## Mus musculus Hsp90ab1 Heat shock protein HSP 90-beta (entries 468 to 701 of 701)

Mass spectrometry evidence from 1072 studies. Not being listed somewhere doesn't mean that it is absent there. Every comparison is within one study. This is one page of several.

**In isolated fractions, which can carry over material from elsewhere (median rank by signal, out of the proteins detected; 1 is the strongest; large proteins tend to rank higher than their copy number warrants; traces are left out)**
Melan-A cells, extracellular vesicles [#31 of 830 (1 study)]
T cells, extracellular vesicles [#27 of 620 (1 study)]
8661 pancreatic cancer cells, culture medium [#56 of 2600 (1 study)]
cultured cancer cell lines, extracellular vesicles [#41 of 1400 (1 study)]
thymus, ribosomes [#17 of 230 (1 study)]
K7M2 cells, extracellular vesicles [#30 of 700 (1 study)]
liver, nuclear extract [#93 of 6500 (1 study)]
pancreatic cancer cells, cell surface [#28 of 590 (1 study)]
B16-F1 cells, extracellular vesicles [#45 of 1500 (1 study)]
kidney, nuclear extract [#100 of 7200 (1 study)]
RAW264.7 cells, phagosomes [#64 of 2800 (1 study)]
bone marrow-derived macrophages, extracellular vesicles [#36 of 830 (1 study)]
brain, synaptic vesicles [#70 of 3100 (1 study)]
brain and spinal cord, myelin [#84 of 4400 (1 study)]
cortical neuron neurites, neurites [#86 of 4500 (1 study)]
HCA1 hepatocellular carcinoma cells, extracellular vesicles [#31 of 560 (1 study)]
skeletal muscle, soluble fraction [#73 of 3100 (1 study)]
bone marrow-derived macrophages, culture medium [#46 of 1200 (1 study)]
brain, synaptoneurosomes [#90 of 4300 (1 study)]
striatum synaptosomes, synaptosomes [#70 of 2500 (1 study)]
lung, insoluble fraction [#63 of 2000 (1 study)]
mouse embryonic fibroblasts, extracellular vesicles [#28 of 380 (1 study)]
4T1 cells, microvesicles [#31 of 460 (1 study)]
RAW264.7 osteoclast-like cells, extracellular vesicles [#36 of 610 (1 study)]
lens, membranes [#27 of 330 (1 study)]
lung, integral membranes [#72 of 2200 (1 study)]
J774 macrophages, light membranes [#86 of 3100 (1 study)]
spleen, integral membranes [#75 of 2200 (1 study)]
brain, RNA-bound proteins (XRNAX) [#42 of 670 (1 study)]
primary neurons, culture medium [#37 of 470 (1 study)]
iKras PDAC cells, RNA-bound proteins (OOPS interface) [#80 of 2200 (1 study)]
cerebral cortex, synaptoneurosomes [#130 of 5500 (2 studies, 71 to 180)]
cerebral cortex, synaptic fraction [#71 of 1700 (1 study)]
67NR cells, extracellular vesicles [#40 of 510 (1 study)]
bronchoalveolar lavage fluid, extracellular vesicles [#30 of 280 (2 studies, 17 to 42)]
embryonic stem cells, cell surface [#57 of 1000 (1 study)]
B16-F1R2 cells, extracellular vesicles [#70 of 1500 (1 study)]
embryonic fibroblasts, cell surface [#56 of 970 (2 studies, 13 to 100)]
gastrocnemius muscle, soluble fraction [#120 of 4300 (1 study)]
brain endothelial cells, culture medium [#83 of 2000 (1 study)]
MC3T3-E1 cells, matrix vesicles [#75 of 1600 (1 study)]
cerebral cortex, synaptosomes [#150 of 6400 (2 studies, 130 to 170)]
hippocampus, synaptosomes [#120 of 3900 (6 studies, 100 to 220)]
embryonic stem cells, nuclear extract [#110 of 3200 (2 studies, 59 to 160)]
pancreas, extracellular matrix-enriched fraction [#67 of 1200 (1 study)]
embryonic stem cells, nucleus [#120 of 4200 (3 studies, 9 to 130)]
liver, membranes [#120 of 3500 (1 study)]
embryonic stem cells, ribosome pellet [#53 of 730 (1 study)]
striatum, extracellular vesicles [#56 of 790 (1 study)]
dermal fibroblasts, culture medium [#45 of 510 (3 studies, 25 to 75)]
placenta, extracellular vesicles [#70 of 1200 (1 study)]
striatum, synaptosomes [#130 of 4300 (2 studies, 120 to 140)]
primary hepatocytes, culture medium [#110 of 2900 (1 study)]
urinary bladder, integral membranes [#89 of 1800 (1 study)]
Neuro-2a cells, insoluble fraction [#60 of 800 (1 study)]
lens, cytoskeleton [#30 of 200 (1 study)]
brain, ribosomes [#40 of 340 (1 study)]
skeletal muscle, myofibrillar fraction [#72 of 1100 (1 study)]
kidney, decellularized extracellular matrix [#23 of 110 (1 study)]
embryonic stem cells, ribosome-associated proteins [#60 of 730 (1 study)]
splenic dendritic cells, plasma membrane [#84 of 1400 (1 study)]
hippocampus, P2 membrane fraction [#120 of 2900 (1 study)]
RAW264.7 cells, extracellular vesicles [#72 of 930 (1 study)]
primary hepatocytes, insoluble fraction [#110 of 2200 (1 study)]
brain, extracellular vesicles [#86 of 1300 (5 studies, 7 to 180)]
brain, synaptosomes [#100 of 1800 (1 study)]
hippocampus, FACS-sorted mossy fiber synaptosomes [#120 of 2400 (1 study)]
mast cell intracellular traps, secretome [#51 of 440 (1 study)]
MIN6 cells, culture medium [#81 of 1100 (1 study)]
heart, decellularized extracellular matrix [#130 of 2600 (1 study)]
brain, mitochondria [#120 of 2400 (3 studies, 85 to 370)]
RAW264.7 cells, exosomes [#70 of 790 (1 study)]
embryonic stem cells, chromatin [#150 of 3400 (6 studies, 31 to 380)]
reprogrammed hepatocytes, culture medium [#110 of 1700 (1 study)]
synaptosomes [#130 of 2300 (2 studies, 86 to 160)]
brain, amyloid plaques [#66 of 610 (1 study)]
C2C12 cells, extracellular vesicles [#64 of 540 (1 study)]
Engelbreth-Holm-Swarm sarcoma, extracellular matrix [#110 of 1600 (1 study)]
tail tendon, soluble fraction [#140 of 2600 (1 study)]
B16-F10 cells, protein aggregates [#100 of 1400 (1 study)]
brain, membranes [#170 of 3700 (4 studies, 160 to 350)]
C2C12 cells, nucleus [#220 of 5800 (1 study)]
neocortex, 80S ribosomes [#140 of 2200 (1 study)]
triceps brachii muscle, myofibrillar fraction [#64 of 460 (1 study)]
mast cells, secretome [#56 of 340 (1 study)]
pluripotent stem cells, chromatin [#230 of 5600 (1 study)]
cerebral cortex, synaptic membranes [#100 of 1100 (1 study)]
liver, ribosomes [#52 of 280 (1 study)]
Matrigel, extracellular matrix [#68 of 460 (1 study)]
cerebellum, synaptic membranes [#180 of 3000 (1 study)]
liver, nucleus [#170 of 2800 (1 study)]
embryonic stem cells, acid-extracted histones [#88 of 720 (2 studies, 55 to 120)]
forebrain, integral membranes [#150 of 1900 (1 study)]
kidney, ribosomes [#61 of 310 (1 study)]
dental epithelium, nucleus [#160 of 2000 (1 study)]
kidney, extracted fraction [#170 of 2300 (1 study)]
hippocampus, plaque penumbra 2 [#75 of 440 (1 study)]
heart, membranes [#220 of 3800 (2 studies, 96 to 350)]
brain, nucleus [#200 of 3100 (1 study)]
neocortex, polysomes [#160 of 2000 (1 study)]
sciatic nerve, myelin [#120 of 1000 (1 study)]
striatum, crude synaptosomes [#110 of 830 (1 study)]
retina, membranes [#210 of 2600 (2 studies, 99 to 310)]
M1 myeloid leukemia cells, cell surface [#110 of 800 (1 study)]
hippocampus, plaque penumbra 1 [#76 of 360 (1 study)]
triceps brachii muscle, soluble fraction [#110 of 720 (1 study)]
pancreatic stellate cells, culture medium [#65 of 260 (1 study)]
spinal cord, insoluble fraction [#250 of 3800 (1 study)]
embryonic tissues, ribosomes [#100 of 570 (1 study)]
liver, extracellular matrix [#230 of 2800 (1 study)]
skeletal muscle, insoluble fraction [#190 of 1800 (1 study)]
bone marrow-derived dendritic cells, phagosomes [#220 of 2300 (1 study)]
retina outer nuclear layer, outer nuclear layer [#260 of 3200 (1 study)]
macrophages, ribosomes [#180 of 1400 (1 study)]
striatum, synaptic membranes [#260 of 2700 (2 studies, 170 to 350)]
prostate dorsolateral lobe, extracellular matrix [#170 of 1200 (1 study)]
splenic dendritic cells, intracellular compartment [#190 of 1500 (1 study)]
hippocampus, synaptic membranes [#280 of 2900 (1 study)]
bone marrow-derived macrophages, phagosomes [#240 of 2100 (1 study)]
kidney, integral membranes [#220 of 1700 (1 study)]
pancreatic ductal adenocarcinoma cells, integrin adhesion complexes [#110 of 420 (1 study)]
embryonic fibroblasts, chromatin gradient fraction 5 [#140 of 570 (1 study)]
COPI vesicles [#140 of 560 (1 study)]
forebrain, ribosome-enriched fraction [#120 of 400 (1 study)]
lung, extracellular vesicles [#310 of 2600 (1 study)]
heart, integral membranes [#200 of 1100 (1 study)]
leptotene/zygotene spermatocytes, chromatin [#250 of 1700 (1 study)]
brown adipocytes, mitochondria [#360 of 3200 (1 study)]
prefrontal cortex, synaptic membranes [#360 of 3100 (1 study)]
intestine, integral membranes [#290 of 1900 (1 study)]
pachytene/diplotene/diakinesis spermatocytes, chromatin [#300 of 2000 (1 study)]
embryonic fibroblasts, chromatin gradient fraction 4 [#290 of 1900 (1 study)]
brain, myelin [#280 of 1600 (1 study)]
retina photoreceptor segments, photoreceptor segments [#380 of 3000 (1 study)]
tail tendon, high salt/SDS extract [#240 of 1100 (1 study)]
brown adipose tissue, mitochondria [#250 of 1200 (3 studies, 240 to 260)]
heart, mitochondria [#290 of 1500 (6 studies, 220 to 470)]
hippocampus, autophagic vesicles [#320 of 1800 (1 study)]
striatum, synaptic mitochondria [#250 of 1000 (1 study)]
adipocytes, extracellular vesicles [#350 of 1800 (1 study)]
liver, mitochondria [#390 of 2000 (4 studies, 120 to 700)]
skeletal muscle, integral membranes [#320 of 1100 (1 study)]
kidney, mitochondria [#390 of 1600 (1 study)]
embryonic fibroblasts, chromatin gradient fraction 2 [#440 of 1900 (1 study)]
brain, pericentric heterochromatin [#570 of 2800 (1 study)]

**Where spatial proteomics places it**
cytosol [E14TG2a cells, RAW264.7 cells]

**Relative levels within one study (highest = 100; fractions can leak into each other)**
blastocyst 100, morula 58, germinal vesicle oocytes 19, metaphase II oocytes 18, down to 8-cell embryo 14
thymus 100, spleen 64, lung 35, kidney 16
blastocyst 100, morula 74, MII oocytes 55, late 1-cell embryo 53, down to 4-cell embryo 41
brain nucleus 100, liver nucleus 82, brain pericentric heterochromatin 16, liver pericentric heterochromatin 3
fractions of neural stem cells: cytosol 100, whole 52, nucleus 13
cone photoreceptors 100, retina 87, rod photoreceptors 24
fractions of 4T1 cells: large extracellular vesicles 100, blebbisomes 89, 2800 g pellet 86, small extracellular vesicles 63, down to motile vesicles 28

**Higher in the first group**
amniotic fluid of mouse fetuses; day 17 vs day 15: 3.1x (n=3)
primary B cells from mouse lymph nodes, activated in culture; LPS + IL-4 stimulation vs naive: 2.5x (n=3)
primary B cells from mouse lymph nodes; activated vs naive: 4.3x (n=3)
CD19+ B cells sorted from lymph nodes of adult C57BL/6 mice; LPS and IL-4 (24 h) vs naive: 3.1x (n=3)
B cells purified from lymph nodes of adult C57BL/6 mice; anti-CD40 (40 h) vs naive: 2x (n=3)
B cells purified from lymph nodes of adult C57BL/6 mice; anti-CD40 + IL-4 (40 h) vs naive: 2.2x (n=3)
B cells purified from lymph nodes of adult C57BL/6 mice; anti-IgM (40 h) vs naive: 3.3x (n=3)
B cells purified from lymph nodes of adult C57BL/6 mice; anti-IgM + anti-CD40 (40 h) vs naive: 3.4x (n=3); this study has 2 more such comparisons
blastocysts from C57BL/6J female x PWK/PhJ male mice, cultured in vitro from 8-cell embryos vs full-grown oocytes of C57BL/6J female mice; blastocyst vs full-grown oocyte: 4.5x (n=2)
blood plasma of C57BL/6 (Black) mice; 5 days after Trypanosoma brucei brucei infection vs before infection, in control Black mice: 4.9x (n=4)
blood plasma of haptoglobin-knockout mice; 5 days after Trypanosoma brucei brucei infection vs before infection, in haptoglobin-knockout mice: 3x (n=4)
blood plasma of C57BL/6 (Black) mice; 12 days after Trypanosoma brucei brucei infection vs before infection, in control Black mice: 2x (n=3)
blood plasma of haptoglobin-knockout mice; 12 days after Trypanosoma brucei brucei infection vs before infection, in haptoglobin-knockout mice: 2.2x (n=3)
crude mitochondrial fraction from brown adipose tissue of adult mice; cold (6 °C) for 7 days vs thermoneutrality (30 °C): 1.7x (n=3)
naive CD4 T cells sorted from lymph nodes of mice; 24 h anti-CD3/CD28 activation vs resting, wild type: 2.2x (n=3)
CD8+ T cells from wild-type mice; CD3/CD28 stimulation for 48 h vs not stimulated, Foxk1 knockout: 1.5x (n=4)
mouse embryonic fibroblasts and early iPSC colonies during reprogramming with Yamanaka factors; day 3 vs day 0 of reprogramming, wild-type: 1.7x (n=3)
epididymal visceral white adipose tissue of mice; 4 weeks high-fat diet then 4 weeks chow vs 8 weeks regular chow: 1.5x (n=5)
heart tissue of mice; heterozygous Chchd10 mutant knock-in vs wild type: 1.4x (n=4)
Percoll-purified mitochondria from hearts of mice; Tfam knockout vs control: quantified only in Tfam KO (n=2)
liver of LAP-tTA/tetO-MYC mice; MYC-driven hepatocellular carcinoma (MYC on) vs normal liver (MYC off): 5.4x (n=9)
oocyte-like cells (mini-oocytes) induced in culture from mouse embryonic stem cells vs fully grown oocytes collected from ovaries of mice; 8F mini-oocytes (day 21) vs in vivo fully grown oocytes: 1.5x (n=3)
mouse oocytes and pre-implantation embryos, zona pellucida removed; morula vs 8-cell embryo: 4.1x (n=2)
mouse oocytes and preimplantation embryos; morula vs 8-cell embryo: 1.6x (n=3)
naive CD4+ T cells purified from spleens of mice; 24 h activation with anti-CD3/CD28 vs resting, young mice: 2.6x (n=3)
oocytes isolated from mouse ovaries; postnatal day 5 vs day 2: 1.9x (n=6)
flow-sorted splenic CD4+ T cells from Plasmodium chabaudi-infected mice at day 6 of infection; activated (CD11a-positive) vs control (CD11a-negative) CD4+ T cells, in wild-type mice: 1.6x (n=3)
flow-sorted splenic CD4+ T cells from Plasmodium chabaudi-infected mice at day 6 of infection; activated (CD11a-positive) vs control (CD11a-negative) CD4+ T cells, in P2rx7 knockout mice: 1.6x (n=3)
tears of adult female mice; corneal abrasion (18 h) vs basal, in Pax6+/+ mice: 1.8x (n=5)
tears of adult male mice; corneal abrasion (18 h) vs basal, in Pax6+/+ mice: 1.6x (n=5)

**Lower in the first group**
mouse Ba/F3 cells expressing FLT3-ITD with the insertion in the juxtamembrane domain; quizartinib (24 h) vs untreated: 1.8x (n=4)
mouse Ba/F3 cells expressing FLT3-ITD with the insertion in the tyrosine kinase domain; quizartinib (24 h) vs untreated: 1.6x (n=4)
subcellular fractions of mouse Ba/F3 cells expressing FLT3-ITD in the juxtamembrane domain; midostaurin (100 nM, 24 h) vs untreated: 1.7x (n=3)
crude synaptic vesicle fraction from brains of mice; 3 months vs 1 month old, wild type: 1.7x (n=3)
brown adipose tissue of mice; 12 weeks high-fat diet vs chow diet, in wild type: 1.4x (n=4)
cultured mouse cells with mutant ZNG1 vs cultured mouse cells with wild-type ZNG1; ZNG1 mutant vs wild type, both with Beng50: 1.8x (n=4)
mouse embryonic fibroblasts and early iPSC colonies during reprogramming with Yamanaka factors; CYLD-deficient vs wild-type, day 3 of reprogramming: 1.8x (n=3)
mouse embryonic fibroblasts and early iPSC colonies during reprogramming with Yamanaka factors; CYLD-deficient vs wild-type, day 4 of reprogramming: 1.8x (n=3)
neutrophils differentiated from mouse Hoxb8 cells for 4 days vs mouse Hoxb8 cell-derived progenitors, before differentiation; day 4 neutrophils vs day 0 progenitors, control cells: 2.5x (n=3)
liver of C57BL/6N-background mice; Apc/Smad4 intestinal cancer cachexia vs wild-type littermates, females: 1.7x (n=2)
liver of C57BL/6N-background mice; Apc/Smad4 intestinal cancer cachexia vs wild-type littermates, males: 1.3x (n=2)
liver of BALB/c nude mice; SEKI melanoma xenograft cachexia vs tumour-free controls, females: 1.5x (n=2)
liver of BALB/c nude mice; SEKI melanoma xenograft cachexia vs tumour-free controls, males: 1.4x (n=2)
livers of adult female mice after 24 h fasting; hepatocyte Tsc1 knockout with RagA GTP vs wild type: 1.3x (n=4)
sorted male germ cells from mouse testis; zygotene vs leptotene spermatocytes: 1.6x (n=3)

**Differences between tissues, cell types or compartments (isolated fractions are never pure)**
Mus musculus 4T1 cells; big EVs vs small EVs: 1.5x higher (n=3)
extracellular vesicles from mouse 4T1 breast cancer cells; MoVes vs small EVs: 1.9x lower (n=3)
extracellular vesicles from mouse 4T1 breast cancer cells; MoVes vs large EVs: 3.9x lower (n=3)
Mus musculus brain; MDVs vs parental mitochondria, PINK1 wild-type: 2.2x lower (n=3)
Mus musculus brain; MDVs vs parental mitochondria, PINK1 knockout: 3.5x lower (n=3)
Mus musculus; brain capillary fraction vs whole brain lysate: 4.7x lower (n=4)
Mus musculus; dorsal spinal cord vs dorsal root ganglia: 1.8x lower (n=6)
Mus musculus liver; pericentric heterochromatin vs whole nuclei, liver: 26x lower (n=3)
Mus musculus; lung vs kidney: 2x higher (n=3)
mouse neural stem cells; nucleus vs whole cell input: 4x lower (n=4)
mouse neural stem cells; nucleus vs cytosol: 7.8x lower (n=4)
Mus musculus; preCFU-E vs preMegE, both wild type: 1.8x higher (n=3)
Mus musculus; epithelial cell-enriched fraction vs whole jejunum tissue: 1.9x lower (n=9)

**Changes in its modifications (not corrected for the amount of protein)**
S226 phosphorylation (P11499): quiescent primary lung fibroblasts from mice, grown to confluence in culture; 32 °C vs 37 °C, both in 350 mOsm/l medium: 2.2x lower (n=2)
S226 phosphorylation (P11499): mouse NIH3T3 cell clones stably expressing human Erk1; day 3 vs day 1 after plating, Erk1 R84H: 2.1x higher (n=3)
S261 phosphorylation (P11499): quiescent primary lung fibroblasts from mice, grown to confluence in culture; 32 °C vs 37 °C, both in 350 mOsm/l medium: 1.5x lower (n=2)
S307 phosphorylation (P11499): ULK1/ULK2 double knockout mouse embryonic fibroblasts; human ULK1 re-expression vs vector control, both starved in HBSS: 3.8x higher (n=5)
S391 phosphorylation (P11499): ULK1/ULK2 double knockout mouse embryonic fibroblasts; HBSS starvation (1 h) vs fed DMEM, in ULK1-re-expressing cells: 1.6x higher (n=5)
S391 phosphorylation (P11499): ULK1/ULK2 double knockout mouse embryonic fibroblasts; human ULK1 re-expression vs vector control, both starved in HBSS: 4.4x higher (n=5)
S445 phosphorylation (P11499): mouse 3T3-L1 adipocytes differentiated in culture; dexamethasone vs untreated, both unstimulated: 2.6x lower (n=4)
S445 phosphorylation (UID24314): mouse IB10 embryonic stem cells; 0.1 Gy X-rays vs unirradiated, 0.5 h after irradiation: 4.1x higher (n=6)
S445 phosphorylation (P11499): quiescent primary lung fibroblasts from mice, grown to confluence in culture; 32 °C vs 37 °C, both in 350 mOsm/l medium: 1.7x lower (n=2)
S452 phosphorylation (P11499): liver of mice; long-acting glucagon analogue vs vehicle, chow diet: 5.6x higher (n=4)
S452 phosphorylation (P11499): liver of mice; long-acting glucagon analogue vs vehicle, wild type on high-fat diet: 10x higher (n=4)
S452 phosphorylation (P11499): mouse NMuMG mammary epithelial cells stably expressing the indicated construct; Fgfr2 lacking exon 18 overexpression vs GFP: 1.5x lower (n=4)
S452 phosphorylation (P11499): mouse NMuMG mammary epithelial cells stably expressing the indicated construct; Fgfr2 lacking exon 18 fused to Bicc1 vs full-length Fgfr2 fused to Bicc1: 1.6x lower (n=3)
S462 phosphorylation (P11499): ULK1/ULK2 double knockout mouse embryonic fibroblasts; HBSS starvation (1 h) vs fed DMEM, in ULK1-re-expressing cells: 1.9x higher (n=5)
S532 phosphorylation (P11499): mouse Ba/F3 pro-B cells expressing JAK2; EPO vs untreated, wild-type JAK2: 1.6x higher (n=4)
S532 phosphorylation (P11499): mouse Ba/F3 pro-B cells expressing JAK2; ruxolitinib and EPO vs EPO alone, wild-type JAK2: 2x lower (n=4)
S532 phosphorylation (P11499): cortex of 4-6 week-old mice; TrkC D240A;D242A knock-in vs wild type: 1.3x lower (n=4)
S58 phosphorylation (P11499): ULK1/ULK2 double knockout mouse embryonic fibroblasts; HBSS starvation (1 h) vs fed DMEM, in ULK1-re-expressing cells: 2.3x higher (n=5)
S58 phosphorylation (P11499): ULK1/ULK2 double knockout mouse embryonic fibroblasts; human ULK1 re-expression vs vector control, both starved in HBSS: 5.7x higher (n=5)
S58 phosphorylation (P11499): mouse embryonic fibroblast lysate immobilized on beads, on-bead in vitro kinase assay; wild-type ULK1 vs kinase-dead ULK1: 11x higher (n=3)
S718 phosphorylation (P11499): mouse embryonic stem cells (E14TG2a) differentiated towards epiblast-like cells; 6 h of epiblast-like cell induction vs untreated: quantified only in 6 h (n=4)
T446 phosphorylation (P11499): mouse 3T3-L1 adipocytes differentiated in culture; dexamethasone vs untreated, both unstimulated: 1.6x lower (n=4)
Y301 phosphotyrosine (P11499): mouse NMuMG mammary epithelial cells stably expressing the indicated construct; Fgfr2 lacking exon 18 vs full-length Fgfr2: 1.5x lower (n=3)